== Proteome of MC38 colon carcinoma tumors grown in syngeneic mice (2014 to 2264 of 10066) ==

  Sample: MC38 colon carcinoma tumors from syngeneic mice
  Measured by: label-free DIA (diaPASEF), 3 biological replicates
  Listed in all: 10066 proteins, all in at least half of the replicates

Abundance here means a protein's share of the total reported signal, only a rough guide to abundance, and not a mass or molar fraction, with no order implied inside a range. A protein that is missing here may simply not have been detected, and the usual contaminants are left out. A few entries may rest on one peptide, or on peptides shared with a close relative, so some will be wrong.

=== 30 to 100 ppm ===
Symbol,Protein id,Protein
Abhd16a,Q9Z1Q2,Phosphatidylserine lipase ABHD16A
Abracl,Q4KML4,Costars family protein ABRACL
Acat2,Q8CAY6,"Acetyl-CoA acetyltransferase, cytosolic"
Acox1,Q9R0H0,Peroxisomal acyl-coenzyme A oxidase 1
Actg1,P63260,"Actin, cytoplasmic 2"
Adsl,P54822,Adenylosuccinate lyase
Ahcyl2,Q68FL4,Putative adenosylhomocysteinase 3
Aldh7a1,Q9DBF1,Alpha-aminoadipic semialdehyde dehydrogenase
Alg2,Q9DBE8,"Alpha-1,3/1,6-mannosyltransferase ALG2"
Ank1,Q02357,Ankyrin-1
Arfip1,G5E8V9,Arfaptin-1
Atg3,Q9CPX6,Ubiquitin-like-conjugating enzyme ATG3
Atpaf1,Q811I0,ATP synthase mitochondrial F1 complex assembly factor 1
Baz1b,Q9Z277,Tyrosine-protein kinase BAZ1B
Bclaf1,Q8K019,Bcl-2-associated transcription factor 1
Bcs1l,Q9CZP5,Mitochondrial chaperone BCS1
Bid,P70444,BH3-interacting domain death agonist
Bles03,Q8VD62,UPF0696 protein C11orf68 homolog
Brix1,Q9DCA5,Ribosome biogenesis protein BRX1 homolog
Brox,Q8K2Q7,BRO1 domain-containing protein BROX
Brpf1,B2RRD7,Peregrin
Cavin3,Q91VJ2,Caveolae-associated protein 3
Cd14,P10810,Monocyte differentiation antigen CD14
Cd63,P41731,CD63 antigen
Cdc16,Q8R349,Cell division cycle protein 16 homolog
Cdc23,Q8BGZ4,Cell division cycle protein 23 homolog
Cers5,Q9D6K9,Ceramide synthase 5
Chlsn,Q9CXL3,Cholesin
Chmp2a,Q9DB34,Charged multivesicular body protein 2a
Chmp5,Q9D7S9,Charged multivesicular body protein 5
Cmc1,Q9CPZ8,COX assembly mitochondrial protein homolog
Cmtm3,Q99LJ5,CKLF-like MARVEL transmembrane domain-containing protein 3
Col12a1,Q60847,Collagen alpha-1(XII) chain
Col4a2,P08122,Collagen alpha-2(IV) chain
Cops5,O35864,COP9 signalosome complex subunit 5
Coro7,Q9D2V7,Coronin-7
Cox6c,Q9CPQ1,Cytochrome c oxidase subunit 6C
Cstf3,Q99LI7,Cleavage stimulation factor subunit 3
Ctcf,Q61164,Transcriptional repressor CTCF
Ctnna1,P26231,Catenin alpha-1
Cul5,Q9D5V5,Cullin-5
Cuta,Q9CQ89,Protein CutA
Cyth4,Q80YW0,Cytohesin-4
Dbnl,Q62418,Drebrin-like protein
Derl2,Q8BNI4,Derlin-2
Dimt1,Q9D0D4,Dimethyladenosine transferase
Dis3,Q9CSH3,Exosome complex exonuclease RRP44
Dnajb4,Q9D832,DnaJ homolog subfamily B member 4
Dnajc10,Q9DC23,DnaJ homolog subfamily C member 10
Dpagt1,P42867,UDP-N-acetylglucosamine--dolichyl-phosphate N-acetylglucosaminephosphotransferase
Dpm3,Q9D1Q4,Dolichol-phosphate mannosyltransferase subunit 3
Dtx3l,Q3UIR3,E3 ubiquitin-protein ligase DTX3L
Dtymk,P97930,Thymidylate kinase
Dync1li2,Q6PDL0,Cytoplasmic dynein 1 light intermediate chain 2
Eed,Q921E6,Polycomb protein EED
Eef1e1,Q9D1M4,Eukaryotic translation elongation factor 1 epsilon-1
Eif4b,Q8BGD9,Eukaryotic translation initiation factor 4B
Exosc1,Q9DAA6,Exosome complex component CSL4
Exosc4,Q921I9,Exosome complex component RRP41
Exosc9,Q9JHI7,Exosome complex component RRP45
Fahd1,Q8R0F8,"Oxaloacetate tautomerase FAHD1, mitochondrial"
FAM120A,Q6A0A9,Constitutive coactivator of PPAR-gamma-like protein 1
Flot2,Q60634,Flotillin-2
Fmr1,P35922,Fragile X messenger ribonucleoprotein 1
Fto,Q8BGW1,Alpha-ketoglutarate-dependent dioxygenase FTO
Gapvd1,Q6PAR5,GTPase-activating protein and VPS9 domain-containing protein 1
Gatd1,Q8BFQ8,Glutamine amidotransferase-like class 1 domain-containing protein 1
Gc,P21614,Vitamin D-binding protein
Gcat,O88986,"2-amino-3-ketobutyrate coenzyme A ligase, mitochondrial"
Gfer,P56213,FAD-linked sulfhydryl oxidase ALR
Glrx,Q9QUH0,Glutaredoxin-1
Glul,P15105,Glutamine synthetase
Gng5,Q80SZ7,Guanine nucleotide-binding protein G(I)/G(S)/G(O) subunit gamma-5
Golph3,Q9CRA5,Golgi phosphoprotein 3
Gpx8,Q9D7B7,Probable glutathione peroxidase 8
Grin3b,Q91ZU9,"Glutamate receptor ionotropic, NMDA 3B"
Gsdmd,Q9D8T2,Gasdermin-D
H2-DMa,P28078,"Class II histocompatibility antigen, M alpha chain"
H2az1/H2az2,P0C0S6,Histone H2A.Z
H6pd,Q8CFX1,GDH/6PGL endoplasmic bifunctional protein
Hacd3,Q8K2C9,Very-long-chain (3R)-3-hydroxyacyl-CoA dehydratase 3
Hdgfl3,Q9JMG7,Hepatoma-derived growth factor-related protein 3
Hectd1,Q69ZR2,E3 ubiquitin-protein ligase HECTD1
Herc4,Q6PAV2,Probable E3 ubiquitin-protein ligase HERC4
Hkdc1,Q91W97,Hexokinase HKDC1
Hmgb2,P30681,High mobility group protein B2
Hmgcl,P38060,"Hydroxymethylglutaryl-CoA lyase, mitochondrial"
Hnrnpll,Q921F4,Heterogeneous nuclear ribonucleoprotein L-like
Hspb8,Q9JK92,Heat shock protein beta-8
Hspbp1,Q99P31,Hsp70-binding protein 1
Ifi30,Q9ESY9,Gamma-interferon-inducible lysosomal thiol reductase
Igf2bp3,Q9CPN8,Insulin-like growth factor 2 mRNA-binding protein 3
Ighm,P01872,Immunoglobulin heavy constant mu
Ik,Q9Z1M8,Protein Red
Il1rap,Q61730,Interleukin-1 receptor accessory protein
Itga11,P61622,Integrin alpha-11
Kdsr,Q6GV12,3-ketodihydrosphingosine reductase
Kif21a,Q9QXL2,Kinesin-like protein KIF21A
Kif2a,P28740,Kinesin-like protein KIF2A
Lactb2,Q99KR3,Endoribonuclease LACTB2
Ldah,Q8BVA5,Lipid droplet-associated hydrolase
Lims1,Q99JW4,LIM and senescent cell antigen-like-containing domain protein 1
Lpp,Q8BFW7,Lipoma-preferred partner homolog
Lsm4,Q9QXA5,U6 snRNA-associated Sm-like protein LSm4
Lsp1,P19973,Lymphocyte-specific protein 1
Ly6e,Q64253,Lymphocyte antigen 6E
Lyar,Q08288,Cell growth-regulating nucleolar protein
Mak16,Q8BGS0,Protein MAK16 homolog
Map2k1,P31938,Dual specificity mitogen-activated protein kinase kinase 1
Marcks,P26645,Myristoylated alanine-rich C-kinase substrate
Mbnl1,Q9JKP5,Muscleblind-like protein 1
Mgst1,Q91VS7,Microsomal glutathione S-transferase 1
Mgst3,Q9CPU4,"Glutathione S-transferase 3, mitochondrial"
Mocs3,A2BDX3,Adenylyltransferase and sulfurtransferase MOCS3
Mrpl11,Q9CQF0,Large ribosomal subunit protein uL11m
Mrpl13,Q9D1P0,Large ribosomal subunit protein uL13m
Mrpl15,Q9CPR5,Large ribosomal subunit protein uL15m
Mrpl2,Q9D773,Large ribosomal subunit protein uL2m
Mrpl49,Q9CQ40,Large ribosomal subunit protein mL49
Mrps18a,Q99N85,Large ribosomal subunit protein mL66
Mrps25,Q9D125,Small ribosomal subunit protein mS25
Mrps35,Q8BJZ4,Small ribosomal subunit protein mS35
Mrps7,Q80X85,Small ribosomal subunit protein uS7m
Mt-Cyb,P00158,Cytochrome b
Mta3,Q924K8,Metastasis-associated protein MTA3
Mtco1,P00397,Cytochrome c oxidase subunit 1
Myg1,Q9JK81,MYG1 exonuclease
Myl4,P09541,Myosin light chain 4
Myo6,Q64331,Unconventional myosin-VI
Naaa,Q9D7V9,N-acylethanolamine-hydrolyzing acid amidase
Nadk2,Q8C5H8,"NAD kinase 2, mitochondrial"
Naxd,Q9CZ42,ATP-dependent (S)-NAD(P)H-hydrate dehydratase
Nckap1,P28660,Nck-associated protein 1
Ndufa12,Q7TMF3,NADH dehydrogenase [ubiquinone] 1 alpha subcomplex subunit 12
Ndufa6,Q9CQZ5,NADH dehydrogenase [ubiquinone] 1 alpha subcomplex subunit 6
Ndufs5,Q99LY9,NADH dehydrogenase [ubiquinone] iron-sulfur protein 5
Ngp,O08692,Neutrophilic granule protein
Nid2,O88322,Nidogen-2
Nip7,Q9CXK8,60S ribosome subunit biogenesis protein NIP7 homolog
Nktr,P30415,NK-tumor recognition protein
Nle1,Q8VEJ4,Notchless protein homolog 1
Nob1,Q8BW10,RNA-binding protein NOB1
Nol10,Q5RJG1,Nucleolar protein 10
Nop10,Q9CQS2,H/ACA ribonucleoprotein complex subunit 3
Nop14,Q8R3N1,Nucleolar protein 14
Npepl1,Q6NSR8,Probable aminopeptidase NPEPL1
Nup133,Q8R0G9,Nuclear pore complex protein Nup133
Nup188,Q6ZQH8,Nucleoporin NUP188
Nup214,Q80U93,Nuclear pore complex protein Nup214
Nxn,P97346,Nucleoredoxin
Oas1a,P11928,2'-5'-oligoadenylate synthase 1A
Osbp,Q3B7Z2,Oxysterol-binding protein 1
Osbpl9,A2A8Z1,Oxysterol-binding protein-related protein 9
Parn,Q8VDG3,Poly(A)-specific ribonuclease PARN
Parvb,Q9ES46,Beta-parvin
Pbdc1,Q9D0B6,Protein PBDC1
Pcyox1,Q9CQF9,Prenylcysteine oxidase 1
Pdcd10,Q8VE70,Programmed cell death protein 10
Pdlim7,Q3TJD7,PDZ and LIM domain protein 7
Pepd,Q11136,Xaa-Pro dipeptidase
Pigs,Q6PD26,GPI-anchor transamidase component PIGS
Pip4p2,Q9CZX7,"Type 2 phosphatidylinositol 4,5-bisphosphate 4-phosphatase"
Pla2g15,Q8VEB4,Lysosomal phospholipase A and acyltransferase
Pla2g4a,P47713,Cytosolic phospholipase A2
Plac8,Q9JI48,Placenta-specific gene 8 protein
Plbd1,Q8VCI0,Phospholipase B-like 1
Plcg2,Q8CIH5,"1-phosphatidylinositol 4,5-bisphosphate phosphodiesterase gamma-2"
Plekho2,Q8K124,Pleckstrin homology domain-containing family O member 2
Plin3,Q9DBG5,Perilipin-3
Plxnb2,B2RXS4,Plexin-B2
Pofut2,Q8VHI3,GDP-fucose protein O-fucosyltransferase 2
Poglut2,Q9JHP7,Protein O-glucosyltransferase 2
Polr2b,Q8CFI7,DNA-directed RNA polymerase II subunit RPB2
Ppat,Q8CIH9,Amidophosphoribosyltransferase
Ppih,Q9D868,Peptidyl-prolyl cis-trans isomerase H
Ppp1r18,Q8BQ30,Phostensin
Ppp5c,Q60676,Serine/threonine-protein phosphatase 5
Preb,Q9WUQ2,Guanine nucleotide-exchange factor SEC12
Prkacb,P68181,cAMP-dependent protein kinase catalytic subunit beta
Ptpn1,P35821,Tyrosine-protein phosphatase non-receptor type 1
Pura,P42669,Transcriptional activator protein Pur-alpha
Pwp1,Q99LL5,Periodic tryptophan protein 1 homolog
Qtrt1,Q9JMA2,Queuine tRNA-ribosyltransferase catalytic subunit 1
Rbm25,B2RY56,RNA-binding protein 25
Rbm28,Q8CGC6,RNA-binding protein 28
Rhbdd1,Q8BHC7,Rhomboid-related protein 4
Ric8a,Q3TIR3,Chaperone Ric-8A
Rock2,P70336,Rho-associated protein kinase 2
Romo1,P60603,Reactive oxygen species modulator 1
Rprd1b,Q9CSU0,Regulation of nuclear pre-mRNA domain-containing protein 1B
Rragd,Q7TT45,Ras-related GTP-binding protein D
Rrp12,Q6P5B0,RRP12-like protein
RTRAF,Q9CQE8,"RNA transcription, translation and transport factor protein"
Sart3,Q9JLI8,"Spliceosome associated factor 3, U4/U6 recycling protein"
Scaf8,Q6DID3,SR-related and CTD-associated factor 8
Sccpdh,Q8R127,Saccharopine dehydrogenase-like oxidoreductase
Sdf2,Q9DCT5,Stromal cell-derived factor 2
Sdf2l1,Q9ESP1,Stromal cell-derived factor 2-like protein 1
Selenot,P62342,Thioredoxin reductase-like selenoprotein T
Sephs1,Q8BH69,"Selenide, water dikinase 1"
Serpinc1,P32261,Antithrombin-III
Slc12a9,Q99MR3,Solute carrier family 12 member 9
Slc25a20,Q9Z2Z6,Mitochondrial carnitine/acylcarnitine carrier protein
Slc29a1,Q9JIM1,Equilibrative nucleoside transporter 1
Slk,O54988,STE20-like serine/threonine-protein kinase
Smchd1,Q6P5D8,Structural maintenance of chromosomes flexible hinge domain-containing protein 1
Smpd4,Q6ZPR5,Sphingomyelin phosphodiesterase 4
Sntb2,Q61235,Beta-2-syntrophin
Snw1,Q9CSN1,SNW domain-containing protein 1
Spag7,Q7TNE3,Sperm-associated antigen 7
Spta1,P08032,"Spectrin alpha chain, erythrocytic 1"
Sptlc1,O35704,Serine palmitoyltransferase 1
Stag2,O35638,Cohesin subunit SA-2
Strn,O55106,Striatin
Tars2,Q3UQ84,"Threonine--tRNA ligase, mitochondrial"
Tbc1d17,Q8BYH7,TBC1 domain family member 17
Thoc5,Q8BKT7,THO complex subunit 5 homolog
Timm8b,P62077,Mitochondrial import inner membrane translocase subunit Tim8 B
Tjp1,P39447,Tight junction protein 1
Tmco1,Q921L3,Calcium load-activated calcium channel
Tmem123,Q91Z22,Porimin
Tmem97,Q8VD00,Sigma intracellular receptor 2
Tnc,Q80YX1,Tenascin
Tnpo3,Q6P2B1,Transportin-3
Tomm22,Q9CPQ3,Mitochondrial import receptor subunit TOM22 homolog
Trex1,Q91XB0,Three-prime repair exonuclease 1
Trip12,G5E870,E3 ubiquitin-protein ligase TRIP12
Trmt10c,Q3UFY8,tRNA methyltransferase 10 homolog C
Trmt11,Q9CWH5,tRNA (guanine(10)-N(2))-methyltransferase TRMT11
Tsr1,Q5SWD9,Pre-rRNA-processing protein TSR1 homolog
Tubb4a,Q9D6F9,Tubulin beta-4A chain
Uba3,Q8C878,NEDD8-activating enzyme E1 catalytic subunit
Ube2t,Q9CQ37,Ubiquitin-conjugating enzyme E2 T
Ube3a,O08759,Ubiquitin-protein ligase E3A
Ubfd1,Q78JW9,Ubiquitin domain-containing protein UBFD1
Ubqln1,Q8R317,Ubiquilin-1
Ubtf,P25976,Nucleolar transcription factor 1
Ubxn4,Q8VCH8,UBX domain-containing protein 4
Ufc1,Q9CR09,Ubiquitin-fold modifier-conjugating enzyme 1
Ufm1,P61961,Ubiquitin-fold modifier 1
Usp39,Q3TIX9,Ubiquitin carboxyl-terminal hydrolase 39
Vhl,P40338,von Hippel-Lindau disease tumor suppressor
Vma22,Q8VE99,Vacuolar ATPase assembly protein VMA22
Vmp1,Q99KU0,Vacuole membrane protein 1
Wdr46,Q9Z0H1,WD repeat-containing protein 46
Wdr91,Q7TMQ7,WD repeat-containing protein 91
Wls,Q6DID7,Protein wntless homolog
Xab2,Q9DCD2,Pre-mRNA-splicing factor SYF1
Yars2,Q8BYL4,"Tyrosine--tRNA ligase, mitochondrial"
Zc3hav1,Q3UPF5,Zinc finger CCCH-type antiviral protein 1
Znf207,Q9JMD0,BUB3-interacting and GLEBS motif-containing protein ZNF207